ROCK1 Rho-associated protein kinase 1, Homo sapiens (entries 1 to 258 of 776)

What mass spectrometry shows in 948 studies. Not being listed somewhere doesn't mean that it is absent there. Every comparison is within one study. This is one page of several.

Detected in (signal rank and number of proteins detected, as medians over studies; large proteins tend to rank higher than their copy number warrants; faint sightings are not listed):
  JJN-3 cells	#170 of 8400 (1 study)
  OCI-Ly1 cells	#180 of 7900 (1 study)
  monocyte-derived mature dendritic cells	#170 of 3900 (1 study)
  pleura	#230 of 5500 (1 study)
  KBM-7 cells	#290 of 7500 (1 study)
  synovial membrane	#290 of 7000 (1 study)
  NCI-H929 cells	#320 of 8500 (1 study)
  embryoid bodies	#300 of 7200 (1 study)
  mesangial cells	#300 of 6800 (1 study)
  urothelial cells	#320 of 7500 (1 study)
  renal proximal tubular epithelial cells	#330 of 7500 (1 study)
  urothelial cells (Homo sapiens with BK polyomavirus)	#340 of 7500 (1 study)
  NALM-6 cells	#360 of 8100 (1 study)
  renal proximal tubular epithelial cells (Homo sapiens with BK polyomavirus)	#350 of 7500 (1 study)
  LM2 cells	#380 of 7400 (1 study)
  THP-1 macrophages (Homo sapiens with Vaccinia virus)	#380 of 7200 (1 study)
  fibroblasts (Homo sapiens with Murine respirovirus)	#390 of 7300 (1 study)
  TEX cells	#380 of 6800 (1 study)
  HFFF2 cells	#480 of 6700 (1 study)
  A549-hACE2 cells	#480 of 6700 (1 study)
  HaCaT cells (Homo sapiens with Human alphaherpesvirus 1)	#460 of 5800 (1 study)
  A549-hACE2 cells (Homo sapiens with Severe acute respiratory syndrome coronavirus 2)	#500 of 6700 (1 study)
  osteoblasts	#540 of 7100 (1 study)
  neutrophils	#360 of 3100 (4 studies, 91 to 960)
  kidney tubular epithelial cells	#650 of 9200 (1 study)
  mammary epithelial and breast cancer cell lines	#440 of 4300 (1 study)
  HFFF-TERT fibroblasts (Homo sapiens with Human betaherpesvirus 5)	#570 of 7000 (2 studies, 480 to 650)
  MRC-5 cells (Homo sapiens with Simian adenovirus Y25 with Severe acute respiratory syndrome coronavirus 2)	#520 of 5900 (1 study)
  skin-derived mast cells	#460 of 4100 (1 study)
  RC-K8 cells	#660 of 7800 (1 study)
  HFFF2 cells (Homo sapiens with Human betaherpesvirus 5)	#620 of 6800 (1 study)
  1BR3-hTERT cells	#710 of 7400 (1 study)
  BT-20 cells	#750 of 8100 (1 study)
  SNU-C5 cells (Homo sapiens with Escherichia coli)	#800 of 9100 (1 study)
  mural thrombus	#350 of 1700 (1 study)
  HCCLM3 cells	#650 of 5800 (1 study)
  intermediate monocytes	#550 of 4100 (1 study)
  blood platelets	#440 of 2600 (4 studies, 210 to 920)
  kidney tubulointerstitium	#720 of 6800 (1 study)
  peripheral blood mononuclear cells	#680 of 6100 (4 studies, 110 to 1500)
  SNU-C5 cells	#780 of 8000 (1 study)
  cultured breast cell line	#760 of 6900 (1 study)
  HFFF-TERT fibroblasts	#760 of 6900 (2 studies, 330 to 1200)
  giant cell tumor of bone cells	#770 of 7000 (1 study)
  luminal progenitor cells	#700 of 5800 (1 study)
  tumor	#760 of 6200 (1 study)
  CD34+ hematopoietic stem/progenitor cells	#810 of 7000 (1 study)
  TIG-3 cells	#810 of 6700 (1 study)
  HFFF-TERT fibroblasts (Homo sapiens with Vaccinia virus)	#820 of 6900 (2 studies, 400 to 1200)
  HMy2.C1R cells	#870 of 7700 (1 study)
  GSC456 glioblastoma stem cells	#830 of 7000 (1 study)
  testis	#760 of 5700 (1 study)
  osteosarcoma cells	#840 of 7100 (1 study)
  HFFF-TERT fibroblasts (Homo sapiens with human cytomegalovirus)	#770 of 5800 (1 study)
  blood neutrophils	#610 of 3500 (10 studies, middle half 450 to 870)
  platelets	#590 of 3300 (6 studies, 310 to 1200)
  mesenchymal stem cells	#820 of 6300 (3 studies, 520 to 1800)
  T-ALL cells	#900 of 7500 (1 study)
  Huh7 cells (Homo sapiens with MERS coronavirus)	#870 of 6900 (1 study)
  iPSC-derived retinal pigment epithelium	#930 of 7600 (1 study)
  fibroblasts (Homo sapiens with human cytomegalovirus)	#890 of 6600 (1 study)
  stem cell-derived cerebral organoids	#830 of 5600 (1 study)
  bone marrow mesenchymal stem cells	#840 of 5500 (2 studies, 420 to 1300)
  B cells	#800 of 4900 (2 studies, 160 to 1400)
  skeletal muscle fibers	#620 of 2400 (3 studies, 420 to 1300)
  HFF-1 cells (Homo sapiens with Monkeypox virus)	#700 of 3000 (1 study)
  placenta barrier model	#1100 of 7000 (1 study)
  HCA2 fibroblasts	#560 of 2000 (1 study)
  ME-1 cells	#960 of 5800 (1 study)
  iPSC-derived neural cells	#1200 of 8300 (1 study)
  liver spheroids	#990 of 5900 (1 study)
  brain organoids (Homo sapiens with Oropouche virus)	#940 of 5200 (1 study)
  heart left ventricle	#970 of 5500 (3 studies, 850 to 1700)
  HL-60 cells	#980 of 5500 (4 studies, 730 to 2500)
  MEL202 R625G-DEG cells	#1200 of 7900 (1 study)
  iPSC-derived neuronal cells	#1200 of 7600 (1 study)
  BLM cells	#1200 of 7700 (1 study)
  pericytes	#1100 of 6500 (1 study)
  MD55A3 cells	#1200 of 7700 (1 study)
  BT-549 cells	#1100 of 7000 (3 studies, 830 to 1700)
  Huh7 cells (Homo sapiens with SARS coronavirus)	#1100 of 6500 (1 study)
  iPSC-derived astrocytes (Homo sapiens with JC polyomavirus)	#1200 of 7600 (1 study)
  RS4;11 cells	#1000 of 5800 (1 study)
  A549 cells (Homo sapiens with Simian adenovirus Y25 with Severe acute respiratory syndrome coronavirus 2)	#1100 of 6400 (1 study)
  cervical squamous cell carcinoma cells	#1100 of 6300 (1 study)
  anterior lens capsule	#1000 of 5500 (1 study)
  CHME3 cells	#860 of 3800 (1 study)
  Ewing sarcoma cells	#1200 of 7300 (1 study)
  stem cell-derived cardiomyocyte aggregates	#900 of 4000 (1 study)
  SKOV3-IP1 cells	#1100 of 6300 (1 study)
  iPSC-derived cardioids	#980 of 4600 (1 study)
  WM239A cells	#1200 of 7200 (1 study)
  pericytes (Homo sapiens with Severe acute respiratory syndrome coronavirus 2)	#1200 of 6500 (1 study)
  MRC-5 cells	#1000 of 4700 (2 studies, 450 to 1600)
  RERF-LC-KJ cells	#840 of 3300 (1 study)
  pericytes (Homo sapiens with Human immunodeficiency virus 1 with Severe acute respiratory syndrome coronavirus 2)	#1200 of 6500 (1 study)
  valve interstitial cells	#1300 of 7600 (1 study)
  memory T cells	#1100 of 5500 (1 study)
  colon submucosa/wall	#820 of 3000 (1 study)
  pancreatic neuroendocrine neoplasm	#1200 of 7000 (1 study)
  foreskin fibroblasts	#1100 of 5100 (2 studies, 170 to 2000)
  lentoid bodies	#1400 of 8700 (1 study)
  HPAC cells	#1200 of 6100 (1 study)
  KCNR cells	#1400 of 8700 (1 study)
  UPMD2 cells	#860 of 3200 (1 study)
  K029A cells	#1200 of 6600 (1 study)
  hepatocyte-like cells	#880 of 3300 (1 study)
  MCF7 and T47D cells	#1300 of 7400 (1 study)
  1321N1 cells	#1600 of 11000 (1 study)
  Mast97 cells	#1500 of 8700 (1 study)
  KG-1a cells	#1200 of 6000 (1 study)
  dermal microvascular endothelial cells	#1300 of 6700 (2 studies, 520 to 2000)
  naive T cells	#1200 of 5400 (1 study)
  low-density neutrophils	#900 of 3200 (1 study)
  pancreatic tumor	#1400 of 7600 (3 studies, 1300 to 1700)
  U1 cells (Homo sapiens with Human immunodeficiency virus 1)	#1300 of 6400 (1 study)
  LOUCY cells	#980 of 3600 (1 study)
  gingival fibroblasts (Homo sapiens with Human alphaherpesvirus 1)	#1200 of 5200 (1 study)
  PLB-985 cells	#1300 of 5900 (1 study)
  H1792 cells	#890 of 2900 (1 study)
  SKM-1 cells	#1300 of 6000 (1 study)
  embryonic stem cells	#1400 of 7200 (5 studies, 520 to 4200)
  OCI-AML5 cells	#1300 of 5900 (1 study)
  cancer cell lines	#1400 of 6900 (2 studies, 740 to 2100)
  UPMM2 cells	#920 of 3000 (1 study)
  BT-474 cells	#1300 of 5800 (4 studies, 1100 to 2100)
  Calu-3 cells (Homo sapiens with Severe acute respiratory syndrome coronavirus 2)	#1500 of 7400 (3 studies, 280 to 3000)
  HT-1080 cells	#1600 of 8500 (2 studies, 1100 to 2100)
  MAST109 cells	#1600 of 8700 (1 study)
  nasal mucosa	#1100 of 4000 (1 study)
  CD4+CCR6+ T cells	#1200 of 5000 (1 study)
  blood	#1000 of 3400 (1 study)
  HEL92.1.7 cells	#1300 of 5800 (1 study)
  HLE-B3 cells	#1200 of 4600 (1 study)
  SEM cells	#1600 of 8100 (1 study)
  iPSC-derived midbrain progenitor cells	#1400 of 6700 (1 study)
  femoral artery	#1100 of 3600 (1 study)
  trophectoderm stem cells	#980 of 3000 (1 study)
  dermal lymphatic endothelial cells	#1200 of 4600 (1 study)
  induced regulatory T cells	#1100 of 3500 (1 study)
  CD4+ T cells	#1600 of 7700 (3 studies, 1400 to 3700)
  Jurkat cells	#1500 of 6500 (15 studies, middle half 1200 to 2000)
  meibomian gland carcinoma cells	#1100 of 3800 (1 study)
  SET-2 cells	#1400 of 5900 (1 study)
  hepatic progenitor cells	#1100 of 3400 (1 study)
  synovial fibroblasts	#1400 of 6000 (1 study)
  thymus	#1000 of 3100 (1 study)
  A-498 cells	#1600 of 7400 (1 study)
  CD3+ T cells	#1000 of 3100 (1 study)
  UPMM3 cells	#1000 of 3200 (1 study)
  KM12L4a cells	#1400 of 5600 (1 study)
  tonsil	#1100 of 3600 (2 studies, 860 to 1400)
  thyroid	#820 of 1900 (1 study)
  umbilical vein endothelial cells	#1400 of 5600 (4 studies, 480 to 3200)
  PL-21 cells	#1400 of 5700 (1 study)
  activated CD4+ T cells	#1100 of 3400 (1 study)
  Mono-Mac-6 cells	#1500 of 6000 (1 study)
  NCI-H1975 cells	#1700 of 7900 (1 study)
  soleus muscle	#1400 of 5800 (1 study)
  right atrium	#1400 of 5200 (2 studies, 750 to 2000)
  cardiac organoids	#1500 of 6600 (1 study)
  Caco-2 cells	#1300 of 4900 (6 studies, 400 to 3000)
  fibroblasts	#1600 of 6800 (5 studies, 400 to 3400)
  Ishikawa cells	#1400 of 5400 (2 studies, 1100 to 1800)
  pancreatic stroma	#1400 of 5300 (1 study)
  H9 embryonic stem cells	#1300 of 4600 (1 study)
  ovarian clear cell carcinoma cells	#1500 of 6100 (1 study)
  UT-7 cells	#1500 of 5900 (1 study)
  U-87 MG cells	#1700 of 7400 (3 studies, 240 to 3200)
  iPSC-derived microglia	#1600 of 6700 (2 studies, 740 to 2500)
  VL-17A cells	#1500 of 6100 (1 study)
  sperm	#1400 of 5000 (3 studies, 900 to 3900)
  bone marrow stromal stem cells	#1200 of 3700 (1 study)
  bronchial epithelial cells (Homo sapiens with Severe acute respiratory syndrome coronavirus 2)	#1500 of 5400 (1 study)
  AC16 cells (Homo sapiens with Severe acute respiratory syndrome coronavirus 2)	#1300 of 4400 (1 study)
  LX-2 cells	#1700 of 7300 (2 studies, 1500 to 1900)
  monocytes	#1100 of 3000 (3 studies, 690 to 1500)
  LNCaP AI cells	#1600 of 6700 (1 study)
  KG-1 cells	#1500 of 6000 (1 study)
  MM6 cells	#1500 of 5900 (1 study)
  Hs 578T cells	#1500 of 5600 (2 studies, 1300 to 1700)
  iPSC-derived myoblasts	#1500 of 5700 (1 study)
  prostate cancer organoids	#1700 of 7100 (1 study)
  HT-29 cells	#1800 of 8300 (4 studies, 420 to 3800)
  infrarenal aorta	#970 of 2300 (1 study)
  SIG-M5 cells	#1500 of 5800 (1 study)
  induced hepatocytes	#1500 of 5900 (1 study)
  SK-MEL-147 cells	#1800 of 8000 (1 study)
  U937 cells	#1500 of 5400 (6 studies, 570 to 2400)
  92-1 cells	#1100 of 2900 (1 study)
  SK-MEL-28 cells	#2100 of 11000 (1 study)
  pancreatic duct-like organoids	#1500 of 5200 (2 studies, 970 to 1900)
  MDA-MB-231 cells	#1500 of 5700 (21 studies, middle half 940 to 2700)
  retinal pigment epithelium	#1700 of 7100 (1 study)
  EOL-1 cells	#1600 of 5900 (1 study)
  MOLT-4 cells	#1500 of 5600 (2 studies, 1200 to 1900)
  ML-2 cells	#1600 of 5800 (1 study)
  pancreatic tumor stroma	#900 of 1900 (1 study)
  ARPE-19 cells	#1700 of 6600 (2 studies, 490 to 2800)
  Caco-2 cells (Homo sapiens with Severe acute respiratory syndrome coronavirus 2)	#1500 of 5100 (4 studies, 1200 to 2700)
  COR-L24 cells	#1900 of 8500 (1 study)
  lung	#1500 of 5300 (6 studies, 1300 to 2900)
  AsPC-1 cells	#1500 of 5300 (2 studies, 1300 to 1800)
  T24 cells	#1800 of 7700 (2 studies, 840 to 2800)
  cultured adipocytes	#1600 of 6000 (1 study)
  bronchial epithelial cells (Homo sapiens with Severe acute respiratory syndrome-related coronavirus)	#1600 of 5400 (1 study)
  adrenal gland	#1700 of 6300 (3 studies, 1500 to 2400)
  BJ-5ta cells	#1700 of 6400 (1 study)
  conventional CD4+ T cells	#1200 of 3000 (1 study)
  TT cells	#1900 of 8100 (1 study)
  liver sinusoidal endothelial cells	#1800 of 6800 (1 study)
  spleen	#1200 of 3200 (1 study)
  skin mast cells	#1200 of 2900 (1 study)
  hTERT RPE-1 cells	#1800 of 7100 (3 studies, 480 to 2200)
  midbrain organoids	#1700 of 6300 (1 study)
  Kasumi-1 cells	#1500 of 4500 (3 studies, 490 to 1700)
  skin fibroblasts	#1400 of 4100 (9 studies, middle half 1300 to 1600)
  metastatic pancreatic ductal adenocarcinoma tumor	#1800 of 7000 (1 study)
  umbilical cord blood	#1000 of 2200 (1 study)
  muscle-tendon tissue	#1200 of 3000 (1 study)
  monocyte-derived macrophages	#1700 of 5700 (7 studies, 560 to 3300)
  PC-3 cells	#1800 of 6600 (8 studies, middle half 1600 to 2500)
  MO3.13 cells	#920 of 1700 (1 study)
  bronchial epithelial cells	#1300 of 3600 (2 studies, 1200 to 1500)
  pancreatic tumor epithelium	#1300 of 3200 (1 study)
  OCI-AML2 cells	#1600 of 5200 (2 studies)
  regulatory T cells	#1300 of 3100 (1 study)
  HSB-2 cells	#1300 of 3300 (1 study)
  head and neck squamous cell carcinoma tumor	#2200 of 9200 (1 study)
  LS180 cells	#2400 of 11000 (1 study)
  SK-MEL-239 cells	#1600 of 4700 (1 study)
  vertebra	#1700 of 5700 (1 study)
  trophoblast stem cells	#1600 of 5200 (2 studies, 520 to 2800)
  dental pulp stem cells	#1500 of 4400 (1 study)
  SK-MEL-2 cells	#2100 of 8000 (1 study)
  colorectal cancer organoids	#1800 of 6200 (3 studies, 940 to 2500)
  bronchoalveolar lavage fluid	#1600 of 4600 (1 study)
  HCT-15 cells	#1700 of 5400 (1 study)
  HUVEC-CS cells	#1800 of 5900 (1 study)
  adipose tissue mast cells	#1300 of 3000 (1 study)
  MNT-1 cells	#1800 of 5800 (2 studies, 1300 to 2300)
  keratinocytes	#1500 of 4100 (6 studies, 1200 to 2400)
  ABC-1 cells	#1400 of 3300 (1 study)
  NT2 cells	#1800 of 6100 (2 studies, 1200 to 2500)
  bone marrow plasma cells	#1700 of 4900 (2 studies, 690 to 2600)
  SK-BR-3 cells	#1800 of 5700 (2 studies, 1500 to 2100)
  coronary artery smooth muscle cells	#1400 of 3600 (2 studies, 1300 to 1500)
  SD-1 cells	#1800 of 5700 (1 study)
  SK-N-SH cells (Homo sapiens with Severe acute respiratory syndrome coronavirus 2)	#1600 of 4600 (1 study)
  parietal cortex	#1500 of 3700 (1 study)
  SNU-387 cells	#1900 of 6300 (2 studies, 1100 to 2700)
  BxPC-3 cells	#1400 of 3400 (2 studies)
  kidney cortex	#1900 of 6200 (1 study)
  ileum	#1400 of 3500 (1 study)
  MDA-MB-468 cells	#1900 of 6200 (4 studies, 1800 to 2000)
  HEK293T cells	#1800 of 5700 (36 studies, middle half 1500 to 2800)
  pancreas	#1900 of 6300 (2 studies, 1500 to 2400)
  22Rv1 cells	#1900 of 6000 (5 studies, 590 to 2900)